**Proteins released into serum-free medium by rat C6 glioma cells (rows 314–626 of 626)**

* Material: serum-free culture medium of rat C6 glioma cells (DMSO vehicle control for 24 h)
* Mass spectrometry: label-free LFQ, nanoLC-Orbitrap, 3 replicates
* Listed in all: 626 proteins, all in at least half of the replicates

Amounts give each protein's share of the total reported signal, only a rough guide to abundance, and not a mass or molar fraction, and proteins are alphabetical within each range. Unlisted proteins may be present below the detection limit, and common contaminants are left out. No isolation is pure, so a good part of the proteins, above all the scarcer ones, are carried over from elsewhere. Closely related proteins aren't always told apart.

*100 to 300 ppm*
gene	accession	name
A1m	Q63041	Alpha-1-macroglobulin
Adam10	Q10743	Disintegrin and metalloproteinase domain-containing protein 10
Ahcy	P10760	Adenosylhomocysteinase
Ak1	P39069	Adenylate kinase isoenzyme 1
Arpc5	Q4KLF8	Actin-related protein 2/3 complex subunit 5
Blmh	P70645	Bleomycin hydrolase
Cacybp	Q6AYK6	Calcyclin-binding protein
Calm3/Calm2/Calm1	P0DP31	Calmodulin-3
Cand1	P97536	Cullin-associated NEDD8-dissociated protein 1
Caprin1	Q5M9G3	Caprin-1
Carhsp1	Q9WU49	Calcium-regulated heat stable protein 1
Cavin1	P85125	Caveolae-associated protein 1
Cdc37	Q63692	Hsp90 co-chaperone Cdc37
Chst11	P69478	Carbohydrate sulfotransferase 11
Cmpk1	Q4KM73	UMP-CMP kinase
Cnbp	P62634	CCHC-type zinc finger nucleic acid binding protein
Cntn1	Q63198	Contactin-1
Col12a1	P70560	Collagen alpha-1(XII) chain
Copb1	P23514	Coatomer subunit beta
Copb2	O35142	Coatomer subunit beta'
Cotl1	B0BNA5	Coactosin-like protein
Cpe	P15087	Carboxypeptidase E
Ctsd	P24268	Cathepsin D
Cxcl1	P14095	Growth-regulated alpha protein
Cxcl10	P48973	C-X-C motif chemokine 10
Dbnl	Q9JHL4	Drebrin-like protein
Dpp3	O55096	Dipeptidyl peptidase 3
Dynll1/Dynll2	P63170	Dynein light chain 1, cytoplasmic
Efna1	P97553	Ephrin-A1
Eif3a	Q1JU68	Eukaryotic translation initiation factor 3 subunit A
Eif3c	B5DFC8	Eukaryotic translation initiation factor 3 subunit C
Ezr	P31977	Ezrin
Fubp1	Q32PX7	Far upstream element-binding protein 1
G6pdx	P05370	Glucose-6-phosphate 1-dehydrogenase
Galnt7	Q9R0C5	N-acetylgalactosaminyltransferase 7
Gdi1	P50398	Rab GDP dissociation inhibitor alpha
Ggh	Q62867	Gamma-glutamyl hydrolase
Glod4	Q5I0D1	Glyoxalase domain-containing protein 4
Hnrnpc	G3V9R8	Heterogeneous nuclear ribonucleoprotein C
Hnrnpd	Q9JJ54	Heterogeneous nuclear ribonucleoprotein D0
Hnrnpdl	Q3SWU3	Heterogeneous nuclear ribonucleoprotein D-like
Hnrnpf	Q794E4	Heterogeneous nuclear ribonucleoprotein F
Kif27	Q7M6Z5	Kinesin-like protein KIF27
Lap3	Q68FS4	Cytosol aminopeptidase
Lasp1	Q99MZ8	LIM and SH3 domain protein 1
Nap1l4	Q5U2Z3	Nucleosome assembly protein 1-like 4
Nherf1	Q9JJ19	Na(+)/H(+) exchange regulatory cofactor NHE-RF1
Nsfl1c	O35987	NSFL1 cofactor p47
Ogdh	Q5XI78	2-oxoglutarate dehydrogenase complex component E1
Pafah1b1	P63004	Platelet-activating factor acetylhydrolase IB subunit alpha
Paics	P51583	Bifunctional phosphoribosylaminoimidazole carboxylase/phosphoribosylaminoimidazole succinocarboxamide synthetase
Pdgfc	Q9EQX6	Platelet-derived growth factor C
Pdlim5	Q62920	PDZ and LIM domain protein 5
Pgls	P85971	6-phosphogluconolactonase
Pir	Q5M827	Pirin
Ppid	Q6DGG0	Peptidyl-prolyl cis-trans isomerase D
Psma2	P17220	Proteasome subunit alpha type-2
Psma3	P18422	Proteasome subunit alpha type-3
Psma4	P21670	Proteasome subunit alpha type-4
Psmb4	P34067	Proteasome subunit beta type-4
Psmc3	Q63569	26S proteasome regulatory subunit 6A
Psmd2	Q4FZT9	26S proteasome non-ATPase regulatory subunit 2
Rps14	P13471	Small ribosomal subunit protein uS11
Rps15a	P62246	Small ribosomal subunit protein uS8
Rps25	P62853	Small ribosomal subunit protein eS25
Rps27a/Uba52/Ubb/…	P62982	Ubiquitin-ribosomal protein eS31 fusion protein
Rps6	P62755	Small ribosomal subunit protein eS6
Rps9	P29314	Small ribosomal subunit protein uS4
RT1-Aw2	P16391	RT1 class I histocompatibility antigen, AA alpha chain
Septin9	Q9QZR6	Septin-9
Serpina3n	P09006	Serine protease inhibitor A3N
Skp1	Q6PEC4	S-phase kinase-associated protein 1
Syncrip	Q7TP47	Heterogeneous nuclear ribonucleoprotein Q
Tbca	Q6PEC1	Tubulin-specific chaperone A
Tes	Q2LAP6	Testin
Tfpi	Q02445	Tissue factor pathway inhibitor
Thop1	P24155	Thimet oligopeptidase
Tmpo	Q62733	Lamina-associated polypeptide 2, isoform beta
Tpm2	P58775	Tropomyosin beta chain
Trim28	O08629	Transcription intermediary factor 1-beta
Tsku	Q6QMY6	Tsukushi
Uchl3	Q91Y78	Ubiquitin carboxyl-terminal hydrolase isozyme L3
Xpo1	Q80U96	Exportin-1
Ywhab	P35213	14-3-3 protein beta/alpha

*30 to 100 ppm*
gene_name	accession	description
Aars1	P50475	Alanine--tRNA ligase, cytoplasmic
Acp1	P41498	Low molecular weight phosphotyrosine protein phosphatase
Actr1a	P85515	Alpha-centractin
Adh5	P12711	Alcohol dehydrogenase class-3
Adk	Q64640	Adenosine kinase
Agrn	P25304	Agrin
Ak2	P29410	Adenylate kinase 2, mitochondrial
Aldh1a3	Q8K4D8	Retinaldehyde dehydrogenase 3
Aldh9a1	Q9JLJ3	4-trimethylaminobutyraldehyde dehydrogenase
Anp32e	Q5XIE0	Acidic leucine-rich nuclear phosphoprotein 32 family member E
Ap2a2	P18484	AP-2 complex subunit alpha-2
Ap2b1	P62944	AP-2 complex subunit beta
Ap2m1	P84092	AP-2 complex subunit mu
Apex1	P43138	DNA repair nuclease/redox regulator APEX1
Arcn1	Q66H80	Coatomer subunit delta
Arf1/Arf3/Arf2	P84079	ADP-ribosylation factor 1
Arfgap3	Q4KLN7	ADP-ribosylation factor GTPase-activating protein 3
Atox1	Q9WUC4	Copper transport protein ATOX1
Atp6v1b2	P62815	V-type proton ATPase subunit B, brain isoform
Basp1	Q05175	Brain acid soluble protein 1
Ca3	P14141	Carbonic anhydrase 3
Capn2	Q07009	Calpain-2 catalytic subunit
Capza2	Q3T1K5	F-actin-capping protein subunit alpha-2
Cbr1	P47727	Carbonyl reductase [NADPH] 1
Ccl7	Q9QXY8	C-C motif chemokine 7
Cct2	Q5XIM9	T-complex protein 1 subunit beta
Cct3	Q6P502	T-complex protein 1 subunit gamma
Cct4	Q7TPB1	T-complex protein 1 subunit delta
Cct5	Q68FQ0	T-complex protein 1 subunit epsilon
Cd81	Q62745	CD81 antigen
Chordc1	D4A4T9	Cysteine and histidine-rich domain-containing protein 1
Clip1	Q9JK25	CAP-Gly domain-containing linker protein 1
Clta	P08081	Clathrin light chain A
Cltb	P08082	Clathrin light chain B
Copg1	Q4AEF8	Coatomer subunit gamma-1
Cops2	P61203	COP9 signalosome complex subunit 2
Cops3	Q68FW9	COP9 signalosome complex subunit 3
Cops4	Q68FS2	COP9 signalosome complex subunit 4
Coro1b	O89046	Coronin-1B
Crk	Q63768	Adapter molecule crk
Ctsh	P00786	Pro-cathepsin H
Cttn	Q66HL2	Src substrate cortactin
Dap	Q9QX67	Death-associated protein 1
Dctn2	Q6AYH5	Dynactin subunit 2
Ddah1	O08557	N(G),N(G)-dimethylarginine dimethylaminohydrolase 1
Dhfr	Q920D2	Dihydrofolate reductase
Dnase2	Q9QZK8	Deoxyribonuclease-2-alpha
Dync1h1	P38650	Cytoplasmic dynein 1 heavy chain 1
Dynlrb1	P62628	Dynein light chain roadblock-type 1
Echdc1	Q6AYG5	Ethylmalonyl-CoA decarboxylase
Eif1a	Q6VV72	Eukaryotic translation initiation factor 1A
Eif2s1	P68101	Eukaryotic translation initiation factor 2 subunit 1
Eif2s3	P81795	Eukaryotic translation initiation factor 2 subunit 3, X-linked
Eif3b	Q4G061	Eukaryotic translation initiation factor 3 subunit B
Eif3g	Q5RK09	Eukaryotic translation initiation factor 3 subunit G
Eif3i	B0BNA7	Eukaryotic translation initiation factor 3 subunit I
Eif4h	Q5XI72	Eukaryotic translation initiation factor 4H
Eif6	Q3KRD8	Eukaryotic translation initiation factor 6
Elavl1	B5DF91	ELAV-like protein 1
Elob	P62870	Elongin-B
Eno2	P07323	Gamma-enolase
Eno3	P15429	Beta-enolase
Erp29	P52555	Endoplasmic reticulum resident protein 29
Etf1	Q5U2Q7	Eukaryotic peptide chain release factor subunit 1
Fau	P62864	Small ribosomal subunit protein eS30
Fst	P21674	Follistatin
Gaa	Q6P7A9	Lysosomal alpha-glucosidase
Galns	Q32KJ6	N-acetylgalactosamine-6-sulfatase
Gars1	Q5I0G4	Glycine--tRNA ligase
Gbp2	Q63663	Guanylate-binding protein 2
Glud1	P10860	Glutamate dehydrogenase 1, mitochondrial
Gmfb	Q63228	Glia maturation factor beta
Grb2	P62994	Growth factor receptor-bound protein 2
Gss	P46413	Glutathione synthetase
Hmga1	Q8K585	High mobility group protein HMG-I/HMG-Y
Hnrnph1	Q8VHV7	Heterogeneous nuclear ribonucleoprotein H
Hprt1	P27605	Hypoxanthine-guanine phosphoribosyltransferase
Igf1	P08025	Insulin-like growth factor 1
Ilf3	Q9JIL3	Interleukin enhancer-binding factor 3
Impa1	P97697	Inositol monophosphatase 1
Inhba	P18331	Inhibin beta A chain
Jpt1	Q6AXU6	Jupiter microtubule associated homolog 1
Jpt2	Q5BK20	Jupiter microtubule associated homolog 2
Kars1	Q5XIM7	Lysine--tRNA ligase
Khdrbs1	Q91V33	KH domain-containing, RNA-binding, signal transduction-associated protein 1
Ldhb	P42123	L-lactate dehydrogenase B chain
Lpp	Q5XI07	Lipoma-preferred partner homolog
Lta4h	P30349	Leukotriene A-4 hydrolase
Lxn	Q64361	Latexin
Magoh	Q27W02	Protein mago nashi homolog
Map2k1	Q01986	Dual specificity mitogen-activated protein kinase kinase 1
Mapk1	P63086	Mitogen-activated protein kinase 1
Masp1	Q8CHN8	Mannan-binding lectin serine protease 1
Matr3	P43244	Matrin-3
Me1	P13697	NADP-dependent malic enzyme
Mesd	Q5U2R7	LRP chaperone MESD
Mvp	Q62667	Major vault protein
Myl12b/Rlc-a	P18666	Myosin regulatory light chain 12B
Nap1l1	Q9Z2G8	Nucleosome assembly protein 1-like 1
Nedd8	Q71UE8	Ubiquitin-like protein NEDD8
Nit2	Q497B0	Omega-amidase NIT2
Nppb	P13205	Natriuretic peptides B
Nucb2	Q9JI85	Nucleobindin-2
Nucks1	Q9EPJ0	Nuclear ubiquitous casein and cyclin-dependent kinase substrate 1
Nudc	Q63525	Nuclear migration protein nudC
Oat	P04182	Ornithine aminotransferase, mitochondrial
Ostf1	Q6P686	Osteoclast-stimulating factor 1
Otub1	B2RYG6	Ubiquitin thioesterase OTUB1
P3h4	Q64375	Endoplasmic reticulum protein SC65
Parva	Q9HB97	Alpha-parvin
Pcmt1	P22062	Protein-L-isoaspartate(D-aspartate) O-methyltransferase
Pdap1	Q62785	28 kDa heat- and acid-stable phosphoprotein
Pdgfa	P28576	Platelet-derived growth factor subunit A
Pdgfrl	Q5RJP7	Platelet-derived growth factor receptor-like protein
Pfdn2	B0BN18	Prefoldin subunit 2
Ppp1ca/Ppp1cc	P62138	Serine/threonine-protein phosphatase PP1-alpha catalytic subunit
Ppp2ca	P63331	Serine/threonine-protein phosphatase 2A catalytic subunit alpha isoform
Prkar1a	P09456	cAMP-dependent protein kinase type I-alpha regulatory subunit
Prmt1	Q63009	Protein arginine N-methyltransferase 1
Prpf19	Q9JMJ4	Pre-mRNA-processing factor 19
Psip1	Q812D1	PC4 and SFRS1-interacting protein
Psmb2	P40307	Proteasome subunit beta type-2
Psmb3	P40112	Proteasome subunit beta type-3
Psmb5	P28075	Proteasome subunit beta type-5
Psmb7	Q9JHW0	Proteasome subunit beta type-7
Psmc1	P62193	26S proteasome regulatory subunit 4
Psmc2	Q63347	26S proteasome regulatory subunit 7
Psmd11	F1LMZ8	26S proteasome non-ATPase regulatory subunit 11
Psmd13	B0BN93	26S proteasome non-ATPase regulatory subunit 13
Psmd9	Q9WTV5	26S proteasome non-ATPase regulatory subunit 9
Qdpr	P11348	Dihydropteridine reductase
Rab11b/Rab11a	O35509	Ras-related protein Rab-11B
Rars1	P40329	Arginine--tRNA ligase, cytoplasmic
Rbm3	Q925G0	RNA-binding protein 3
Rbm8a	Q27W01	RNA-binding protein 8A
Rhoa	P61589	Transforming protein RhoA
Rpl23a	P62752	Large ribosomal subunit protein uL23
Rpl7a	P62425	Large ribosomal subunit protein eL8
Rps10	P63326	Small ribosomal subunit protein eS10
Rps13	P62278	Small ribosomal subunit protein uS15
Rps17	P04644	Small ribosomal subunit protein eS17
Rps2	P27952	Small ribosomal subunit protein uS5
Rps20	P60868	Small ribosomal subunit protein uS10
Rps23	P62268	Small ribosomal subunit protein uS12
Rps27l	P24051	Small ribosomal subunit protein eS27-like
Rps5	P24050	Small ribosomal subunit protein uS7
Rps7	P62083	Small ribosomal subunit protein eS7
Safb	O88453	Scaffold attachment factor B1
Sec13	Q5XFW8	Protein SEC13 homolog
Sec31a	Q9Z2Q1	Protein transport protein Sec31A
Selenbp1	Q8VIF7	Methanethiol oxidase
Serpinb2	P29524	Plasminogen activator inhibitor 2 type A
Sgta	O70593	Small glutamine-rich tetratricopeptide repeat-containing protein alpha
Snrpn/Snrpb	P63164	Small nuclear ribonucleoprotein-associated protein N
Sptbn2	Q9QWN8	Spectrin beta chain, non-erythrocytic 2
Stx12	G3V7P1	Syntaxin-12
Tpd52l2	Q6PCT3	Tumor protein D54
Tpm1	P04692	Tropomyosin alpha-1 chain
Twf1	Q5RJR2	Twinfilin-1
Ube2i	P63281	SUMO-conjugating enzyme UBC9
Ube2v2	Q7M767	Ubiquitin-conjugating enzyme E2 variant 2
Ufm1	Q5BJP3	Ubiquitin-fold modifier 1
Ugdh	O70199	UDP-glucose 6-dehydrogenase
Uso1	P41542	General vesicular transport factor p115
Uxs1	Q5PQX0	UDP-glucuronic acid decarboxylase 1
Vapa	Q9Z270	Vesicle-associated membrane protein-associated protein A
Vars1	Q04462	Valine--tRNA ligase
Vat1	Q3MIE4	Synaptic vesicle membrane protein VAT-1 homolog
Vps26a	Q6AY86	Vacuolar protein sorting-associated protein 26A
Xpnpep1	O54975	Xaa-Pro aminopeptidase 1
Yars1	Q4KM49	Tyrosine--tRNA ligase, cytoplasmic
Ybx1/Ybx3	P62961	Y-box-binding protein 1

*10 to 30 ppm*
gene	protein_id	name
Adamts1	Q9WUQ1	A disintegrin and metalloproteinase with thrombospondin motifs 1
Aip	Q5FWY5	AH receptor-interacting protein
Cnn3	P37397	Calponin-3
Col1a2	P02466	Collagen alpha-2(I) chain
Cs	Q8VHF5	Citrate synthase, mitochondrial
Dars1	P15178	Aspartate--tRNA ligase, cytoplasmic
Dbn1	Q07266	Drebrin
Fh	P14408	Fumarate hydratase, mitochondrial
Galnt1	Q10473	Polypeptide N-acetylgalactosaminyltransferase 1
Glo1	Q6P7Q4	Lactoylglutathione lyase
Gnb2/Gnb4	P54313	Guanine nucleotide-binding protein G(I)/G(S)/G(T) subunit beta-2
Gsr	P70619	Glutathione reductase
Hspd1	P63039	60 kDa heat shock protein, mitochondrial
Ide	P35559	Insulin-degrading enzyme
Idi1	O35760	Isopentenyl-diphosphate Delta-isomerase 1
Impdh2	E9PU28	Inosine-5'-monophosphate dehydrogenase 2
Itpa	D3ZW55	Inosine triphosphate pyrophosphatase
Kif5b	Q2PQA9	Kinesin-1 heavy chain
Marcks	P30009	Myristoylated alanine-rich C-kinase substrate
Mat2a	P18298	S-adenosylmethionine synthase isoform type-2
Mcm6	Q62724	DNA replication licensing factor MCM6
Mgat2	Q09326	Alpha-1,6-mannosyl-glycoprotein 2-beta-N-acetylglucosaminyltransferase
Nudt21	Q4KM65	Cleavage and polyadenylation specificity factor subunit 5
Nudt5	Q6AY63	ADP-sugar pyrophosphatase
Pak2	Q64303	Serine/threonine-protein kinase PAK 2
Parp1	P27008	Poly [ADP-ribose] polymerase 1
Pcsk6	Q63415	Proprotein convertase subtilisin/kexin type 6
Pdlim4	P36202	PDZ and LIM domain protein 4
Pepd	Q5I0D7	Xaa-Pro dipeptidase
Ppt1	P45479	Palmitoyl-protein thioesterase 1
Prelp	Q9EQP5	Prolargin
Prep	O70196	Prolyl endopeptidase
Prkar2a	P12368	cAMP-dependent protein kinase type II-alpha regulatory subunit
Psmc4	Q63570	26S proteasome regulatory subunit 6B
Psmc5	P62198	26S proteasome regulatory subunit 8
Pycr3	Q5PQJ6	Pyrroline-5-carboxylate reductase 3
Qars1	Q66H61	Glutamine--tRNA ligase
Rab7a	P09527	Ras-related protein Rab-7a
Rap1b/Rap1a	Q62636	Ras-related protein Rap-1b
Rexo2	Q5U1X1	Oligoribonuclease, mitochondrial
Rpl22	P47198	Large ribosomal subunit protein eL22
Rpl6	P21533	Large ribosomal subunit protein eL6
Rps15	P62845	Small ribosomal subunit protein uS19
Ruvbl1	P60123	RuvB-like 1
Sae1	Q6AXQ0	SUMO-activating enzyme subunit 1
Sbds	Q5RK30	Ribosome maturation protein SBDS
Snx1	Q99N27	Sorting nexin-1
Sugt1	B0BN85	Protein SGT1 homolog
Tars1	Q5XHY5	Threonine--tRNA ligase 1, cytoplasmic
Thbs4	P49744	Thrombospondin-4
Tpr	F1MA98	Nucleoprotein TPR
Txndc12	Q498E0	Thioredoxin domain-containing protein 12
Ube2d2/Ube2d3/Ube2d2b	P62839	Ubiquitin-conjugating enzyme E2 D2
Ufc1	Q6BBI8	Ubiquitin-fold modifier-conjugating enzyme 1

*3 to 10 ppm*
gene	protein_id	protein_name
Lypla2	Q9QYL8	Acyl-protein thioesterase 2
Nid2	B5DFC9	Nidogen-2
Serpini1	Q9JLD2	Neuroserpin